dnaB (Replicative DNA helicase) in Pseudomonas aeruginosa [Q9HUN3]

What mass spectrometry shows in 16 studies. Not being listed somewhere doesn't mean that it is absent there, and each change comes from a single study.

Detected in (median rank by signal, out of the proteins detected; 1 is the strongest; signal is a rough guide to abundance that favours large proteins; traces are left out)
  cultured cells (Pseudomonas aeruginosa with Pseudomonas phage WCHPA-P1) | rank 560 of 3400 (1 study)
  cultured cells (Pseudomonas aeruginosa with Pseudomonas phage phiKZ) | rank 780 of 3000 (2 studies)
  cultured cells | rank 1300 of 2900 (12 studies, middle half 1100 to 1600)
  intracellular in epithelial cells (Pseudomonas aeruginosa with Homo sapiens) | rank 2400 of 4200 (1 study)

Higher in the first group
  nutrient-replete growth vs 48 h nitrogen starvation [Pseudomonas aeruginosa UCBPP-PA14 cells in MOPS minimal medium]: 3.2-fold (n=4)

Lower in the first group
  oxaborole-resistant mutant 5 vs wild type [Pseudomonas aeruginosa cultured in LB medium to early stationary phase]: 2.2-fold (n=4)
  oxaborole-resistant mutant 11 vs wild type [Pseudomonas aeruginosa cultured in LB medium to early stationary phase]: 2.2-fold (n=4)

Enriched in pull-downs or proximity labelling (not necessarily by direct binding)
  heme probe IW39 vs DMSO, cells grown in minimal medium [probe-labelled, biotin-enriched proteins from Pseudomonas aeruginosa PAO1 cells]: 3.1-fold (n=4)